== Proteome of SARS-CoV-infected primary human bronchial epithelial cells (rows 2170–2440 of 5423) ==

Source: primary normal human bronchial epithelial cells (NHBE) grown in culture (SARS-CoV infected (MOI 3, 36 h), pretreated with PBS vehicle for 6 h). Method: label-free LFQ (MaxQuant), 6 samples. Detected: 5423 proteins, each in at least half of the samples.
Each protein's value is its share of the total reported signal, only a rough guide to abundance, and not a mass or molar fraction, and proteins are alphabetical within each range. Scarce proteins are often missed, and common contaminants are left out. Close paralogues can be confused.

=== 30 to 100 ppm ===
gene	accession	protein name
ACAD9	Q9H845	Complex I assembly factor ACAD9, mitochondrial
ANK3	Q12955	Ankyrin-3
AP1M2	Q9Y6Q5	AP-1 complex subunit mu-2
ARFGAP2	Q8N6H7	ADP-ribosylation factor GTPase-activating protein 2
ARHGEF18	Q6ZSZ5	Rho guanine nucleotide exchange factor 18
ARL3	P36405	ADP-ribosylation factor-like protein 3
ATL2	Q8NHH9	Atlastin-2
ATP6V1C1	P21283	V-type proton ATPase subunit C 1
BCL2L2	Q92843	Bcl-2-like protein 2
CD82	P27701	CD82 antigen
CFL2	Q9Y281	Cofilin-2
CLDN1	O95832	Claudin-1
CPT2	P23786	Carnitine O-palmitoyltransferase 2, mitochondrial
CSPG4	Q6UVK1	Chondroitin sulfate proteoglycan 4
DAG1	Q14118	Dystroglycan 1
DARS2	Q6PI48	Aspartate--tRNA ligase, mitochondrial
DCBLD2	Q96PD2	Discoidin, CUB and LCCL domain-containing protein 2
DCTN4	Q9UJW0	Dynactin subunit 4
DCTN6	O00399	Dynactin subunit 6
DCUN1D1	Q96GG9	DCN1-like protein 1
DHCR7	Q9UBM7	7-dehydrocholesterol reductase
DLAT	P10515	Dihydrolipoyllysine-residue acetyltransferase component of pyruvate dehydrogenase complex, mitochondrial
EPS15	P42566	Epidermal growth factor receptor substrate 15
EXOC8	Q8IYI6	Exocyst complex component 8
FAH	P16930	Fumarylacetoacetase
FKBP2	P26885	Peptidyl-prolyl cis-trans isomerase FKBP2
FKBP8	Q14318	Peptidyl-prolyl cis-trans isomerase FKBP8
FNBP1L	Q5T0N5	Formin-binding protein 1-like
GALNT5	Q7Z7M9	Polypeptide N-acetylgalactosaminyltransferase 5
GALNT7	Q86SF2	N-acetylgalactosaminyltransferase 7
GDF15	Q99988	Growth/differentiation factor 15
GSTM3	P21266	Glutathione S-transferase Mu 3
HDAC7	Q8WUI4	Histone deacetylase 7
HEBP1	Q9NRV9	Heme-binding protein 1
HOOK3	Q86VS8	Protein Hook homolog 3
HOPX	Q9BPY8	Homeodomain-only protein
IMPDH1	P20839	Inosine-5'-monophosphate dehydrogenase 1
ITPRID2	P28290	Protein ITPRID2
ITSN2	Q9NZM3	Intersectin-2
KLK10	O43240	Kallikrein-10
LAMA5	O15230	Laminin subunit alpha-5
LAMB1	P07942	Laminin subunit beta-1
MAP1S	Q66K74	Microtubule-associated protein 1S
MAP2K3	P46734	Dual specificity mitogen-activated protein kinase kinase 3
MARCKSL1	P49006	MARCKS-related protein
MMP14	P50281	Matrix metalloproteinase-14
MRPL37	Q9BZE1	Large ribosomal subunit protein mL37
MRPL4	Q9BYD3	Large ribosomal subunit protein uL4m
MRPS28	Q9Y2Q9	Small ribosomal subunit protein bS1m
MYG1	Q9HB07	MYG1 exonuclease
NDE1	Q9NXR1	Nuclear distribution protein nudE homolog 1
NDUFS6	O75380	NADH dehydrogenase [ubiquinone] iron-sulfur protein 6, mitochondrial
NDUFV3	P56181	NADH dehydrogenase [ubiquinone] flavoprotein 3, mitochondrial
NEK7	Q8TDX7	Serine/threonine-protein kinase Nek7
NHERF2	Q15599	Na(+)/H(+) exchange regulatory cofactor NHE-RF2
NIT1	Q86X76	Deaminated glutathione amidase
NOTCH1	P46531	Neurogenic locus notch homolog protein 1
NT5C	Q8TCD5	5'(3')-deoxyribonucleotidase, cytosolic type
NUDCD3	Q8IVD9	NudC domain-containing protein 3
ORMDL2	Q53FV1	ORM1-like protein 2
PBXIP1	Q96AQ6	Pre-B-cell leukemia transcription factor-interacting protein 1
PCYT2	Q99447	Ethanolamine-phosphate cytidylyltransferase
PDP1	Q9P0J1	[Pyruvate dehydrogenase [acetyl-transferring]]-phosphatase 1, mitochondrial
PELP1	Q8IZL8	Proline-, glutamic acid- and leucine-rich protein 1
POFUT2	Q9Y2G5	GDP-fucose protein O-fucosyltransferase 2
POLR2E	P19388	DNA-directed RNA polymerases I, II, and III subunit RPABC1
POP1	Q99575	Ribonucleases P/MRP protein subunit POP1
PPP4C	P60510	Serine/threonine-protein phosphatase 4 catalytic subunit
PUM1	Q14671	Pumilio homolog 1
QDPR	P09417	Dihydropteridine reductase
RBBP9	O75884	Serine hydrolase RBBP9
RPE	Q96AT9	Ribulose-phosphate 3-epimerase
SCYL2	Q6P3W7	SCY1-like protein 2
SEMA7A	O75326	Semaphorin-7A
SGPL1	O95470	Sphingosine-1-phosphate lyase 1
SH3BP5L	Q7L8J4	SH3 domain-binding protein 5-like
SMARCD2	Q92925	SWI/SNF-related matrix-associated actin-dependent regulator of chromatin subfamily D member 2
SMU1	Q2TAY7	WD40 repeat-containing protein SMU1
SNX33	Q8WV41	Sorting nexin-33
SSR1	P43307	Translocon-associated protein subunit alpha
STK3	Q13188	Serine/threonine-protein kinase 3
TBC1D5	Q92609	TBC1 domain family member 5
TIMM50	Q3ZCQ8	Mitochondrial import inner membrane translocase subunit TIM50
TMCO1	Q9UM00	Calcium load-activated calcium channel
TMED4	Q7Z7H5	Transmembrane emp24 domain-containing protein 4
TMEM165	Q9HC07	Putative divalent cation/proton antiporter TMEM165
TMEM256	Q8N2U0	Transmembrane protein 256
TNFAIP3	P21580	Tumor necrosis factor alpha-induced protein 3
TRAM1	Q15629	Translocating chain-associated membrane protein 1
TRIO	O75962	Triple functional domain protein
TRMT10C	Q7L0Y3	tRNA methyltransferase 10 homolog C
UQCR10	Q9UDW1	Cytochrome b-c1 complex subunit 9
VPS37A	Q8NEZ2	Vacuolar protein sorting-associated protein 37A
YLPM1	P49750	YLP motif-containing protein 1
ZNRD2	O60232	Protein ZNRD2

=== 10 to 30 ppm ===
gene	accession	protein	matched species
3a	P59632	ORF3a protein	Severe acute respiratory syndrome coronavirus
ACAA2	P42765	3-ketoacyl-CoA thiolase, mitochondrial	Homo sapiens
ADGRG1	Q9Y653	Adhesion G-protein coupled receptor G1	Homo sapiens
ADRM1	Q16186	Proteasomal ubiquitin receptor ADRM1	Homo sapiens
AGO2	Q9UKV8	Protein argonaute-2	Homo sapiens
AIP	O00170	AH receptor-interacting protein	Homo sapiens
AMPD3	Q01432	AMP deaminase 3	Homo sapiens
ANKS1A	Q92625	Ankyrin repeat and SAM domain-containing protein 1A	Homo sapiens
ARHGEF10	O15013	Rho guanine nucleotide exchange factor 10	Homo sapiens
ARHGEF12	Q9NZN5	Rho guanine nucleotide exchange factor 12	Homo sapiens
ATP5MC1/ATP5MC2/ATP5MC3	P05496	ATP synthase F(0) complex subunit C1, mitochondrial	Homo sapiens
ATP5MG	O75964	ATP synthase F(0) complex subunit g, mitochondrial	Homo sapiens
BCAT2	O15382	Branched-chain-amino-acid aminotransferase, mitochondrial	Homo sapiens
BCL2L13	Q9BXK5	Bcl-2-like protein 13	Homo sapiens
BOP1	Q14137	Ribosome biogenesis protein BOP1	Homo sapiens
BSDC1	Q9NW68	BSD domain-containing protein 1	Homo sapiens
C11orf68	Q9H3H3	UPF0696 protein C11orf68	Homo sapiens
CAMK2G	Q13555	Calcium/calmodulin-dependent protein kinase type II subunit gamma	Homo sapiens
CASP7	P55210	Caspase-7	Homo sapiens
CDC42EP1	Q00587	Cdc42 effector protein 1	Homo sapiens
CEACAM5	P06731	Cell adhesion molecule CEACAM5	Homo sapiens
CELF1	Q92879	CUGBP Elav-like family member 1	Homo sapiens
CHERP	Q8IWX8	Calcium homeostasis endoplasmic reticulum protein	Homo sapiens
CLPTM1L	Q96KA5	Lipid scramblase CLPTM1L	Homo sapiens
COG2	Q14746	Conserved oligomeric Golgi complex subunit 2	Homo sapiens
COG5	Q9UP83	Conserved oligomeric Golgi complex subunit 5	Homo sapiens
COPS7A	Q9UBW8	COP9 signalosome complex subunit 7a	Homo sapiens
CPA4	Q9UI42	Carboxypeptidase A4	Homo sapiens
CSK	P41240	Tyrosine-protein kinase CSK	Homo sapiens
CUX1	Q13948	Protein CASP	Homo sapiens
DAP3	P51398	Small ribosomal subunit protein mS29	Homo sapiens
DCAF7	P61962	DDB1- and CUL4-associated factor 7	Homo sapiens
DCTD	P32321	Deoxycytidylate deaminase	Homo sapiens
DCTN3	O75935	Dynactin subunit 3	Homo sapiens
DDX23	Q9BUQ8	Probable ATP-dependent RNA helicase DDX23	Homo sapiens
DHRS4	Q9BTZ2	Dehydrogenase/reductase SDR family member 4	Homo sapiens
DHX36	Q9H2U1	ATP-dependent DNA/RNA helicase DHX36	Homo sapiens
DHX38	Q92620	Pre-mRNA-splicing factor ATP-dependent RNA helicase PRP16	Homo sapiens
DIS3L2	Q8IYB7	DIS3-like exonuclease 2	Homo sapiens
DNPH1	O43598	5-hydroxymethyl-dUMP N-hydrolase	Homo sapiens
DOCK6	Q96HP0	Dedicator of cytokinesis protein 6	Homo sapiens
EFNB1	P98172	Ephrin-B1	Homo sapiens
EIF2B3	Q9NR50	Translation initiation factor eIF2B subunit gamma	Homo sapiens
EMC2	Q15006	ER membrane protein complex subunit 2	Homo sapiens
EMC7	Q9NPA0	Endoplasmic reticulum membrane protein complex subunit 7	Homo sapiens
ERAP1	Q9NZ08	Endoplasmic reticulum aminopeptidase 1	Homo sapiens
ERGIC2	Q96RQ1	Endoplasmic reticulum-Golgi intermediate compartment protein 2	Homo sapiens
FAM83A	Q86UY5	Protein FAM83A	Homo sapiens
FKBP15	Q5T1M5	FK506-binding protein 15	Homo sapiens
FMR1	Q06787	Fragile X messenger ribonucleoprotein 1	Homo sapiens
FNDC3B	Q53EP0	Fibronectin type III domain-containing protein 3B	Homo sapiens
GABARAP	O95166	Gamma-aminobutyric acid receptor-associated protein	Homo sapiens
GGA1	Q9UJY5	ADP-ribosylation factor-binding protein GGA1	Homo sapiens
GMDS	O60547	GDP-mannose 4,6 dehydratase	Homo sapiens
GNAI3	P08754	Guanine nucleotide-binding protein G(i) subunit alpha-3	Homo sapiens
GNAQ	P50148	Guanine nucleotide-binding protein G(q) subunit alpha	Homo sapiens
GPC1	P35052	Glypican-1	Homo sapiens
GRSF1	Q12849	G-rich sequence factor 1	Homo sapiens
GTF2F2	P13984	General transcription factor IIF subunit 2	Homo sapiens
GTPBP1	O00178	GTP-binding protein 1	Homo sapiens
H1-0	P07305	Histone H1.0	Homo sapiens
HBS1L	Q9Y450	HBS1-like protein	Homo sapiens
HDHD5	Q9BXW7	Haloacid dehalogenase-like hydrolase domain-containing 5	Homo sapiens
HEPHL1	Q6MZM0	Ferroxidase HEPHL1	Homo sapiens
HLA-C	P10321	HLA class I histocompatibility antigen, C alpha chain	Homo sapiens
HMGN1	P05114	Non-histone chromosomal protein HMG-14	Homo sapiens
HSPB8	Q9UJY1	Heat shock protein beta-8	Homo sapiens
HSPBP1	Q9NZL4	Hsp70-binding protein 1	Homo sapiens
KIF1B	O60333	Kinesin-like protein KIF1B	Homo sapiens
KIFBP	Q96EK5	KIF-binding protein	Homo sapiens
LLGL2	Q6P1M3	LLGL scribble cell polarity complex component 2	Homo sapiens
LPCAT2	Q7L5N7	Lysophosphatidylcholine acyltransferase 2	Homo sapiens
LYAR	Q9NX58	Cell growth-regulating nucleolar protein	Homo sapiens
MAN1B1	Q9UKM7	Endoplasmic reticulum mannosyl-oligosaccharide 1,2-alpha-mannosidase	Homo sapiens
MAP2K4	P45985	Dual specificity mitogen-activated protein kinase kinase 4	Homo sapiens
MAP4K5	Q9Y4K4	Mitogen-activated protein kinase kinase kinase kinase 5	Homo sapiens
MAPRE2	Q15555	Microtubule-associated protein RP/EB family member 2	Homo sapiens
MBOAT2	Q6ZWT7	Membrane-bound glycerophospholipid O-acyltransferase 2	Homo sapiens
METAP2	P50579	Methionine aminopeptidase 2	Homo sapiens
MGAT1	P26572	Alpha-1,3-mannosyl-glycoprotein 2-beta-N-acetylglucosaminyltransferase	Homo sapiens
MGST1	P10620	Microsomal glutathione S-transferase 1	Homo sapiens
MPHOSPH10	O00566	U3 small nucleolar ribonucleoprotein protein MPP10	Homo sapiens
MPZL1	O95297	Myelin protein zero-like protein 1	Homo sapiens
MRPL13	Q9BYD1	Large ribosomal subunit protein uL13m	Homo sapiens
MRPL27	Q9P0M9	Large ribosomal subunit protein bL27m	Homo sapiens
MRPS5	P82675	Small ribosomal subunit protein uS5m	Homo sapiens
MRTO4	Q9UKD2	mRNA turnover protein 4 homolog	Homo sapiens
MT-CO2	P00403	Cytochrome c oxidase subunit 2	Homo sapiens
MTREX	P42285	Exosome RNA helicase MTR4	Homo sapiens
MYDGF	Q969H8	Myeloid-derived growth factor	Homo sapiens
NASP	P49321	Nuclear autoantigenic sperm protein	Homo sapiens
NCF2	P19878	Neutrophil cytosol factor 2	Homo sapiens
NDUFA10	O95299	NADH dehydrogenase [ubiquinone] 1 alpha subcomplex subunit 10, mitochondrial	Homo sapiens
NDUFB10	O96000	NADH dehydrogenase [ubiquinone] 1 beta subcomplex subunit 10	Homo sapiens
NT5C3A	Q9H0P0	Cytosolic 5'-nucleotidase 3A	Homo sapiens
NT5DC1	Q5TFE4	5'-nucleotidase domain-containing protein 1	Homo sapiens
NUDCD1	Q96RS6	NudC domain-containing protein 1	Homo sapiens
NUDT2	P50583	Bis(5'-nucleosyl)-tetraphosphatase [asymmetrical]	Homo sapiens
NUDT9	Q9BW91	ADP-ribose pyrophosphatase, mitochondrial	Homo sapiens
PCNA	P12004	Proliferating cell nuclear antigen	Homo sapiens
PLEK2	Q9NYT0	Pleckstrin-2	Homo sapiens
PLS1	Q14651	Plastin-1	Homo sapiens
PMM2	O15305	Phosphomannomutase 2	Homo sapiens
POLDIP2	Q9Y2S7	Polymerase delta-interacting protein 2	Homo sapiens
POLR2H	P52434	DNA-directed RNA polymerases I, II, and III subunit RPABC3	Homo sapiens
PPFIA1	Q13136	Liprin-alpha-1	Homo sapiens
PPID	Q08752	Peptidyl-prolyl cis-trans isomerase D	Homo sapiens
PPM1A	P35813	Protein phosphatase 1A	Homo sapiens
PPP1R14C	Q8TAE6	Protein phosphatase 1 regulatory subunit 14C	Homo sapiens
PPP6R1	Q9UPN7	Serine/threonine-protein phosphatase 6 regulatory subunit 1	Homo sapiens
PRKAR1A	P10644	cAMP-dependent protein kinase type I-alpha regulatory subunit	Homo sapiens
PSPC1	Q8WXF1	Paraspeckle component 1	Homo sapiens
PTCD3	Q96EY7	Small ribosomal subunit protein mS39	Homo sapiens
PTGES2	Q9H7Z7	Prostaglandin E synthase 2	Homo sapiens
PTMA	P06454	Prothymosin alpha	Homo sapiens
PTPN13	Q12923	Tyrosine-protein phosphatase non-receptor type 13	Homo sapiens
PWP1	Q13610	Periodic tryptophan protein 1 homolog	Homo sapiens
RAPH1	Q70E73	Ras-associated and pleckstrin homology domains-containing protein 1	Homo sapiens
RBM10	P98175	RNA-binding protein 10	Homo sapiens
RBM47	A0AV96	RNA-binding protein 47	Homo sapiens
RDH13	Q8NBN7	Retinol dehydrogenase 13	Homo sapiens
REPS1	Q96D71	RalBP1-associated Eps domain-containing protein 1	Homo sapiens
RICTOR	Q6R327	Rapamycin-insensitive companion of mTOR	Homo sapiens
RIPK1	Q13546	Receptor-interacting serine/threonine-protein kinase 1	Homo sapiens
RMDN3	Q96TC7	Regulator of microtubule dynamics protein 3	Homo sapiens
RND3	P61587	Rho-related GTP-binding protein RhoE	Homo sapiens
RPRD1B	Q9NQG5	Regulation of nuclear pre-mRNA domain-containing protein 1B	Homo sapiens
RTN1	Q16799	Reticulon-1	Homo sapiens
SCO1	O75880	Protein SCO1 homolog, mitochondrial	Homo sapiens
SEPHS1	P49903	Selenide, water dikinase 1	Homo sapiens
SERF2	P84101	Small EDRK-rich factor 2	Homo sapiens
SH2D3A	Q9BRG2	SH2 domain-containing protein 3A	Homo sapiens
SKIC3	Q6PGP7	Superkiller complex protein 3	Homo sapiens
SLAIN2	Q9P270	SLAIN motif-containing protein 2	Homo sapiens
SLC25A13	Q9UJS0	Electrogenic aspartate/glutamate antiporter SLC25A13, mitochondrial	Homo sapiens
SLFN5	Q08AF3	Schlafen family member 5	Homo sapiens
SLMAP	Q14BN4	Sarcolemmal membrane-associated protein	Homo sapiens
SMAP	O00193	Small acidic protein	Homo sapiens
SMC1A	Q14683	Structural maintenance of chromosomes protein 1A	Homo sapiens
SMC3	Q9UQE7	Structural maintenance of chromosomes protein 3	Homo sapiens
SMTN	P53814	Smoothelin	Homo sapiens
SNRPB2	P08579	U2 small nuclear ribonucleoprotein B''	Homo sapiens
SPECC1	Q5M775	Cytospin-B	Homo sapiens
STK38	Q15208	Serine/threonine-protein kinase 38	Homo sapiens
STON2	Q8WXE9	Stonin-2	Homo sapiens
SUCLG2	Q96I99	Succinate--CoA ligase [GDP-forming] subunit beta, mitochondrial	Homo sapiens
TAOK3	Q9H2K8	Serine/threonine-protein kinase TAO3	Homo sapiens
TBC1D23	Q9NUY8	TBC1 domain family member 23	Homo sapiens
THOC3	Q96J01	THO complex subunit 3	Homo sapiens
TM9SF4	Q92544	Transmembrane 9 superfamily member 4	Homo sapiens
TMEM109	Q9BVC6	Voltage-gated monoatomic cation channel TMEM109	Homo sapiens
TP63	Q9H3D4	Tumor protein 63	Homo sapiens
TRADD	Q15628	Tumor necrosis factor receptor type 1-associated DEATH domain protein	Homo sapiens
TRIM47	Q96LD4	E3 ubiquitin-protein ligase TRIM47	Homo sapiens
TRIOBP	Q9H2D6	TRIO and F-actin-binding protein	Homo sapiens
TRIP11	Q15643	Thyroid receptor-interacting protein 11	Homo sapiens
TUBGCP2	Q9BSJ2	Gamma-tubulin complex component 2	Homo sapiens
TXNDC9	O14530	Thioredoxin domain-containing protein 9	Homo sapiens
UACA	Q9BZF9	Uveal autoantigen with coiled-coil domains and ankyrin repeats	Homo sapiens
UBAP2	Q5T6F2	Ubiquitin-associated protein 2	Homo sapiens
UBE3C	Q15386	Ubiquitin-protein ligase E3C	Homo sapiens
UTP20	O75691	Small subunit processome component 20 homolog	Homo sapiens
VPS13C	Q709C8	Intermembrane lipid transfer protein VPS13C	Homo sapiens
VPS16	Q9H269	Vacuolar protein sorting-associated protein 16 homolog	Homo sapiens
VSNL1	P62760	Visinin-like protein 1	Homo sapiens
VWA8	A3KMH1	von Willebrand factor A domain-containing protein 8	Homo sapiens
WASHC4	Q2M389	WASH complex subunit 4	Homo sapiens
WDR11	Q9BZH6	WD repeat-containing protein 11	Homo sapiens
WIPF2	Q8TF74	WAS/WASL-interacting protein family member 2	Homo sapiens
WNK1	Q9H4A3	Serine/threonine-protein kinase WNK1	Homo sapiens
ZC3H14	Q6PJT7	Zinc finger CCCH domain-containing protein 14	Homo sapiens
ZC3H15	Q8WU90	Zinc finger CCCH domain-containing protein 15	Homo sapiens
ZNF207	O43670	BUB3-interacting and GLEBS motif-containing protein ZNF207	Homo sapiens
ZNF598	Q86UK7	E3 ubiquitin-protein ligase ZNF598	Homo sapiens
ZNF638	Q14966	Zinc finger protein 638	Homo sapiens
ZPR1	O75312	Zinc finger protein ZPR1	Homo sapiens